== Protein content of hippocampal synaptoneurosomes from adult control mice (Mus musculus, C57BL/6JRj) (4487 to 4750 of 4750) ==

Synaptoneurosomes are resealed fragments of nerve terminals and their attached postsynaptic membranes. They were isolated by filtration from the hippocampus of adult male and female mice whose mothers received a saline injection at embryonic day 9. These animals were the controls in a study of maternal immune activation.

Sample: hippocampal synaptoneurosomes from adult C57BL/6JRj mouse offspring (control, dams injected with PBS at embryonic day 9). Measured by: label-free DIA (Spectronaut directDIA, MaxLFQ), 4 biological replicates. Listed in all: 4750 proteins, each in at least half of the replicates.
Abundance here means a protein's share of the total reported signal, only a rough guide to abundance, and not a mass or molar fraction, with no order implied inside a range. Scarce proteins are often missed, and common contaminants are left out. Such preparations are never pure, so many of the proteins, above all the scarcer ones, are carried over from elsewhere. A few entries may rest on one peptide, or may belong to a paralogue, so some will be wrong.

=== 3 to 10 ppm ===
gene	protein	annotated_in
Abca5	Cholesterol transporter ABCA5	Golgi and lysosome
Adipor1	Adiponectin receptor protein 1	cell membrane
Adora2a	Adenosine receptor A2a	cell membrane
Ago3	Protein argonaute-3	cytoplasm and p-body
Akap9	A-kinase anchor protein 9	Golgi and cytoplasm
Akt1s1	Proline-rich AKT1 substrate 1	cytoplasm and cytosol
Alg12	Dol-P-Man:Man(7)GlcNAc(2)-PP-Dol alpha-1,6-mannosyltransferase	endoplasmic reticulum
Ampd3	AMP deaminase 3	
Anapc7	Anaphase-promoting complex subunit 7	cytoplasm and cytoskeleton
Ankrd28	Serine/threonine-protein phosphatase 6 regulatory ankyrin repeat subunit A	nucleus and nucleoplasm
Ankrd34b	Ankyrin repeat domain-containing protein 34B	cytoplasm and nucleus
Ano3	Anoctamin-3	cell membrane
Ano6	Anoctamin-6	cell membrane
Arfgap3	ADP-ribosylation factor GTPase-activating protein 3	cytoplasm and Golgi
Arhgap25	Rho GTPase-activating protein 25	
Ascc3	Activating signal cointegrator 1 complex subunit 3	nucleus and cytoplasm
Asl	Argininosuccinate lyase	
Aspscr1	Tether containing UBX domain for GLUT4	endomembrane system and endoplasmic reticulum
Atp5mc2/Atp5mc3/Atp5mc1	ATP synthase F(0) complex subunit C2, mitochondrial	mitochondrion
Atrnl1	Attractin-like protein 1	cell membrane
Bmp2k	BMP-2-inducible protein kinase	nucleus
Cbl	E3 ubiquitin-protein ligase CBL	cytoplasm and cell membrane
Cbln2	Cerebellin-2	secreted
Ccm2	Cerebral cavernous malformations protein 2 homolog	cytoplasm
Cd109	CD109 antigen	cell membrane
Chn1	N-chimaerin	
Clec16a	Protein CLEC16A	endosome membrane and lysosome
Col1a1	Collagen alpha-1(I) chain	secreted and extracellular space
Cpeb2	Cytoplasmic polyadenylation element-binding protein 2	cytoplasm
Cpne8	Copine-8	
Creld2	Protein disulfide isomerase Creld2	endoplasmic reticulum
Crh	Corticoliberin	secreted
Ctif	CBP80/20-dependent translation initiation factor	cytoplasm and perinuclear region
Ctps1	CTP synthase 1	cytoplasm and cytosol
Dact3	Dapper homolog 3	
Dennd4c	DENN domain-containing protein 4C	cytoplasmic vesicle membrane and cell membrane
Dgkd	Diacylglycerol kinase delta	cell membrane and membrane
Disp2	Protein dispatched homolog 2	membrane
Dmac2	Distal membrane-arm assembly complex protein 2	mitochondrion
Eef1e1	Eukaryotic translation elongation factor 1 epsilon-1	cytoplasm and nucleus
Elovl1	Very long chain fatty acid elongase 1	endoplasmic reticulum
Erf	ETS domain-containing transcription factor ERF	nucleus
Exosc6	Exosome complex component MTR3	cytoplasm and nucleus
Fam219a	Protein FAM219A	
Fam98a	Protein FAM98A	
Fhip1b	FHF complex subunit HOOK-interacting protein 1B	
Fundc1	FUN14 domain-containing protein 1	mitochondrion
Fuom	Fucose mutarotase	
Galnt1	Polypeptide N-acetylgalactosaminyltransferase 1	Golgi and secreted
Gatad2b	Transcriptional repressor p66-beta	nucleus and chromosome
Gfm2	Ribosome-releasing factor 2, mitochondrial	mitochondrion
Gigyf2	GRB10-interacting GYF protein 2	
Gnpat	Dihydroxyacetone phosphate acyltransferase	peroxisome
Gpr151	G-protein coupled receptor 151 protein	cell membrane
Grid2ip	Delphilin	postsynaptic cell membrane and cell projection
Grsf1	G-rich sequence factor 1	mitochondrion
Gspt2	Eukaryotic peptide chain release factor GTP-binding subunit ERF3B	cytoplasm
Higd2a	HIG1 domain family member 2A	mitochondrion
Hmgn2	Non-histone chromosomal protein HMG-17	nucleus and cytoplasm
Htr2a	5-hydroxytryptamine receptor 2A	cell membrane and cell projection
Hycc1	Hyccin	cytoplasm and cytosol
Ighg1	Ig gamma-1 chain C region secreted form	secreted
Jpt1	Jupiter microtubule associated homolog 1	nucleus and cytoplasm
Kctd4	BTB/POZ domain-containing protein KCTD4	
Lamtor2	Ragulator complex protein LAMTOR2	late endosome membrane and lysosome
Lhfpl4	LHFPL tetraspan subfamily member 4 protein	cell projection and dendrite
Lima1	LIM domain and actin-binding protein 1	cytoplasm and cell junction
Lpar1	Lysophosphatidic acid receptor 1	cell surface and cell membrane
Lyst	Lysosomal-trafficking regulator	cytoplasm
Megf8	Multiple epidermal growth factor-like domains protein 8	membrane
Mib1	E3 ubiquitin-protein ligase MIB1	cytoplasm and cytoskeleton
Mlf1	Myeloid leukemia factor 1	cytoplasm and nucleus
Myrip	Rab effector MyRIP	cytoplasm and perinuclear region
Nav3	Neuron navigator 3	nucleus
Necab1	N-terminal EF-hand calcium-binding protein 1	cytoplasm
Nell1	Protein kinase C-binding protein NELL1	cytoplasm and nucleus
Npy	Pro-neuropeptide Y	secreted and cytoplasmic vesicle
Nrsn1	Neurensin-1	membrane and cell projection
Nudt19	Acyl-coenzyme A diphosphatase NUDT19	peroxisome
Osbpl3	Oxysterol-binding protein-related protein 3	endoplasmic reticulum and cytoplasm
Pald1	Paladin	cytoplasm and cytosol
Pank2	Pantothenate kinase 2, mitochondrial	cytoplasm and cytosol
Panx1	Pannexin-1	cell membrane and endoplasmic reticulum
Pelo	Protein pelota homolog	cytoplasm
Penk	Proenkephalin-A	cytoplasmic vesicle and secretory vesicle
Pgm2	Phosphopentomutase	cytoplasm and cytosol
Pih1d1	PIH1 domain-containing protein 1	nucleus
Pik3ip1	Phosphoinositide-3-kinase-interacting protein 1	cell membrane
Pkd1l3	Polycystin-1-like protein 3	cell membrane
Pkn1	Serine/threonine-protein kinase N1	cytoplasm and nucleus
Plcxd3	PI-PLC X domain-containing protein 3	cytoplasm
Plekha7	Pleckstrin homology domain-containing family A member 7	cell junction and adherens junction
Plxna3	Plexin-A3	cell membrane
Pnoc	Prepronociceptin	secreted
Psmg1	Proteasome assembly chaperone 1	cytoplasm and endoplasmic reticulum
Pxmp4	Peroxisomal membrane protein 4	peroxisome
Q9CYI0	Protein Njmu-R1	
Rbbp9	Serine hydrolase RBBP9	
Rdh5	Retinol dehydrogenase 5	endoplasmic reticulum
Rell1	RELT-like protein 1	cell membrane
Safb	Scaffold attachment factor B1	nucleus
Sart3	Spliceosome associated factor 3, U4/U6 recycling protein	nucleus and nucleoplasm
Sema5b	Semaphorin-5B	membrane
Serpina3k/Serpina3m	Serine protease inhibitor A3K	secreted
Serpinh1	Serpin H1	endoplasmic reticulum
Sf1	Splicing factor 1	nucleus
Sh3bp1	SH3 domain-binding protein 1	cell projection and cell junction
Sike1	Suppressor of IKBKE 1	cytoplasm
Slc27a2	Long-chain fatty acid transport protein 2	endoplasmic reticulum and peroxisome
Slc45a1	Proton-associated sugar transporter A	membrane
Slit2	Slit homolog 2 protein	secreted
Smim13	Small integral membrane protein 13	membrane
Sms	Spermine synthase	
Snx13	Sorting nexin-13	early endosome membrane
Spata2	Spermatogenesis-associated protein 2	cytoplasm and nucleus
Srp19	Signal recognition particle 19 kDa protein	cytoplasm and nucleus
Stard3	StAR-related lipid transfer protein 3	late endosome membrane
Stat3	Signal transducer and activator of transcription 3	cytoplasm and nucleus
Stk11ip	Serine/threonine-protein kinase 11-interacting protein	cytoplasm
Sytl4	Synaptotagmin-like protein 4	membrane and cytoplasmic vesicle
Tars2	Threonine--tRNA ligase, mitochondrial	mitochondrion
Tbc1d7	TBC1 domain family member 7	lysosome and cytoplasmic vesicle
Tgm2	Protein-glutamine gamma-glutamyltransferase 2	cytoplasm and cytosol
Thbs4	Thrombospondin-4	endoplasmic reticulum and sarcoplasmic reticulum
Tmed2	Transmembrane emp24 domain-containing protein 2	cytoplasmic vesicle membrane and cytoplasmic vesicle
Tmem100	Transmembrane protein 100	cell membrane and membrane
Tmem14c	Transmembrane protein 14C	mitochondrion
Tmem151b	Transmembrane protein 151B	membrane
Tmf1	TATA element modulatory factor	cytoplasm and nucleus
Tpd52l1	Tumor protein D53	
Trafd1	TRAF-type zinc finger domain-containing protein 1	
Tunar	Protein TUNAR	endoplasmic reticulum and extracellular vesicle membrane
Uba5	Ubiquitin-like modifier-activating enzyme 5	cytoplasm and nucleus
Ubfd1	Ubiquitin domain-containing protein UBFD1	
Ubr1	E3 ubiquitin-protein ligase UBR1	cytoplasm and cytosol
Ubtd2	Ubiquitin domain-containing protein 2	cytoplasm
Ucp3	Putative mitochondrial transporter UCP3	mitochondrion
Usp20	Ubiquitin carboxyl-terminal hydrolase 20	cytoplasm and endoplasmic reticulum
Vmp1	Vacuole membrane protein 1	endoplasmic reticulum and cell membrane
Vps25	Vacuolar protein-sorting-associated protein 25	cytoplasm and endosome membrane
Xpr1	Solute carrier family 53 member 1	cell membrane
Zdhhc3	Palmitoyltransferase ZDHHC3	Golgi
Zfyve19	Abscission/NoCut checkpoint regulator	cytoplasm and cytoskeleton
Zfyve27	Protrudin	recycling endosome membrane and endoplasmic reticulum
Znf512	Zinc finger protein 512	nucleus

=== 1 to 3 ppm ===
gene_name	name	annotated_in
Ark2n	Protein ARK2N	nucleus
Asic1	Acid-sensing ion channel 1	cell membrane and postsynaptic cell membrane
Atg101	Autophagy-related protein 101	cytoplasm and preautophagosomal structure
Atp5mj	ATP synthase F(0) complex subunit j, mitochondrial	mitochondrion
Baiap3	BAI1-associated protein 3	cytoplasm and cytosol
Bbs1	BBSome complex member BBS1	cell projection and cilium membrane
Cckbr	Gastrin/cholecystokinin type B receptor	cell membrane
Cep95	Centrosomal protein of 95 kDa	cytoplasm and cytoskeleton
Cert1	Ceramide transfer protein	cytoplasm and Golgi
Cfap36	Cilia- and flagella-associated protein 36	nucleus and cytoplasm
Chpf	Chondroitin sulfate synthase 2	Golgi and cytoplasm
Cirbp	Cold-inducible RNA-binding protein	nucleus and nucleoplasm
Coq10b	Coenzyme Q-binding protein COQ10 homolog B, mitochondrial	mitochondrion
Cp	Ceruloplasmin	secreted
Dhx36	ATP-dependent DNA/RNA helicase DHX36	nucleus and cytoplasm
Dop1b	Protein DOP1B	early endosome membrane and Golgi
Dpp9	Dipeptidyl peptidase 9	cytoplasm and cytosol
Dstyk	Dual serine/threonine and tyrosine protein kinase	cytoplasm and cell membrane
Ebpl	Emopamil-binding protein-like	endoplasmic reticulum
Eif4ebp2	Eukaryotic translation initiation factor 4E-binding protein 2	cytoplasm and nucleus
Endou	Uridylate-specific endoribonuclease	secreted
Evl	Ena/VASP-like protein	cytoplasm and cytoskeleton
Faf1	FAS-associated factor 1	nucleus
Faxc	Failed axon connections homolog	membrane
Fhip2a	FHF complex subunit HOOK interacting protein 2A	
Glra2	Glycine receptor subunit alpha-2	postsynaptic cell membrane and synapse
Gpr101	Probable G-protein coupled receptor 101	cell membrane
Gramd4	GRAM domain-containing protein 4	mitochondrion and endoplasmic reticulum
Hspbp1	Hsp70-binding protein 1	
Htr4	5-hydroxytryptamine receptor 4	cell membrane and endosome membrane
Igkc	Immunoglobulin kappa constant	
Insyn2a	Inhibitory synaptic factor 2A	postsynaptic density
Iqgap1	Ras GTPase-activating-like protein IQGAP1	cell membrane and nucleus
Irak1	Interleukin-1 receptor-associated kinase 1	cytoplasm and nucleus
Isoc1	Isochorismatase domain-containing protein 1	
Itpk1	Inositol-tetrakisphosphate 1-kinase	
Kcnn3	Small conductance calcium-activated potassium channel protein 3	cell membrane and cytoplasm
Kxd1	KxDL motif-containing protein 1	lysosome
Lama2	Laminin subunit alpha-2	secreted and extracellular space
Lipe	Hormone-sensitive lipase	cell membrane and membrane
Llph	Protein LLP homolog	nucleus and nucleolus
Lyrm9	LYR motif-containing protein 9	
Mapk1ip1l	MAPK-interacting and spindle-stabilizing protein-like	
Mapkap1	Target of rapamycin complex 2 subunit MAPKAP1	cell membrane and endoplasmic reticulum
Mast4	Microtubule-associated serine/threonine-protein kinase 4	cytoplasm
Mcf2l	Guanine nucleotide exchange factor DBS	cytoplasm and cell membrane
Meak7	MTOR-associated protein MEAK7	membrane and cytoplasm
Mgarp	Protein MGARP	mitochondrion
Mipep	Mitochondrial intermediate peptidase	mitochondrion
Mpv17	Mitochondrial inner membrane protein Mpv17	mitochondrion
Mrpl28	Large ribosomal subunit protein bL28m	mitochondrion
Mtmr7	Phosphatidylinositol-3-phosphate phosphatase MTMR7	cytoplasm and endomembrane system
Nuak2	NUAK family SNF1-like kinase 2	
Nutf2	Nuclear transport factor 2	cytoplasm and cytosol
Ogfrl1	Opioid growth factor receptor-like protein 1	
Osbpl9	Oxysterol-binding protein-related protein 9	late endosome membrane and Golgi
Oxt/Avp	Oxytocin-neurophysin 1	
Pcdh20	Protocadherin-20	cell membrane
Pcm1	Pericentriolar material 1 protein	cytoplasm and cytoskeleton
Pdgfa	Platelet-derived growth factor subunit A	secreted
Pdgfrb	Platelet-derived growth factor receptor beta	cell membrane and cytoplasmic vesicle
Pex26	Peroxisome assembly protein 26	peroxisome
Pfdn5	Prefoldin subunit 5	nucleus
Pja2	E3 ubiquitin-protein ligase Praja-2	cytoplasm and cell membrane
Psmg2	Proteasome assembly chaperone 2	nucleus
Ptprk	Receptor-type tyrosine-protein phosphatase kappa	membrane
Ptrh1	Probable peptidyl-tRNA hydrolase	
Qsox2	Sulfhydryl oxidase 2	membrane
Rasgrp2	RAS guanyl-releasing protein 2	cytoplasm and cytosol
Rhoq	Rho-related GTP-binding protein RhoQ	cytoplasm and cell membrane
Rragc	Ras-related GTP-binding protein C	cytoplasm and nucleus
Samd14	Sterile alpha motif domain-containing protein 14	
Sanbr	SANT and BTB domain regulator of class switch recombination	
Sash1	SAM and SH3 domain-containing protein 1	cytoplasm
Shroom4	Protein Shroom4	cytoplasm and cytoskeleton
Slc11a2	Natural resistance-associated macrophage protein 2	Golgi and early endosome membrane
Slc17a8	Vesicular glutamate transporter 3	cytoplasmic vesicle and secretory vesicle
Slc18a3	Vesicular acetylcholine transporter	cytoplasmic vesicle and secretory vesicle
Slc25a40	Mitochondrial glutathione transporter SLC25A40	mitochondrion
Slc26a6	Solute carrier family 26 member 6	cell membrane and apical cell membrane
Slc35b1	Solute carrier family 35 member B1	endoplasmic reticulum
Slc35e1	Solute carrier family 35 member E1	membrane
Slitrk4	SLIT and NTRK-like protein 4	membrane and cell membrane
Sncg	Gamma-synuclein	cytoplasm and perinuclear region
Spred3	Sprouty-related, EVH1 domain-containing protein 3	cell membrane
Stk38l	Serine/threonine-protein kinase 38-like	cytoplasm and cytoskeleton
Tbc1d1	TBC1 domain family member 1	nucleus
Tbca	Tubulin-specific chaperone A	cytoplasm and cytoskeleton
Tbkbp1	TANK-binding kinase 1-binding protein 1	
Tcof1	Treacle protein	nucleus and nucleolus
Tesk1	Dual specificity testis-specific protein kinase 1	cytoplasm and perinuclear region
Th	Tyrosine 3-monooxygenase	cytoplasm and perinuclear region
Thumpd3	tRNA (guanine(6)-N(2))-methyltransferase THUMP3	cytoplasm
Timm17a	Mitochondrial import inner membrane translocase subunit Tim17-A	mitochondrion
Tinagl1	Tubulointerstitial nephritis antigen-like	secreted
Tnfaip8l3	Tumor necrosis factor alpha-induced protein 8-like protein 3	cytoplasm and cell membrane
Tnrc6c	Trinucleotide repeat-containing gene 6C protein	
Tomm7	Mitochondrial import receptor subunit TOM7 homolog	mitochondrion
Tprn	Taperin	cell projection and stereocilium
Trappc12	Trafficking protein particle complex subunit 12	endoplasmic reticulum and nucleus
Trmt10c	tRNA methyltransferase 10 homolog C	mitochondrion
Uckl1	Uridine-cytidine kinase-like 1	cytoplasm and nucleus
Usp36	Ubiquitin carboxyl-terminal hydrolase 36	nucleus and nucleolus
Vasp	Vasodilator-stimulated phosphoprotein	cytoplasm and cytoskeleton
Vps36	Vacuolar protein-sorting-associated protein 36	cytoplasm and endosome
Vps37b	Vacuolar protein sorting-associated protein 37B	late endosome membrane
Yjefn3	YjeF N-terminal domain-containing protein 3	
Zfand5	AN1-type zinc finger protein 5	cytoplasm
Znf330	Zinc finger protein 330	nucleus and nucleolus
Zranb2	Zinc finger Ran-binding domain-containing protein 2	nucleus
Zswim8	Zinc finger SWIM domain-containing protein 8	cytoplasm and cytosol

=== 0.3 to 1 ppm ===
gene	name	annotated_in
Atp1a4	Sodium/potassium-transporting ATPase subunit alpha-4	cell membrane
Fastkd2	FAST kinase domain-containing protein 2, mitochondrial	mitochondrion
Luzp2	Leucine zipper protein 2	secreted
Nalf1	NALCN channel auxiliary factor 1	cell membrane
Rrp1	Ribosomal RNA processing protein 1 homolog A	nucleus and nucleolus
Tph2	Tryptophan 5-hydroxylase 2	
Ube2e1	Ubiquitin-conjugating enzyme E2 E1	nucleus

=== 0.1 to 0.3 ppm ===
symbol	name	annotated_in
Yaf2	YY1-associated factor 2	nucleus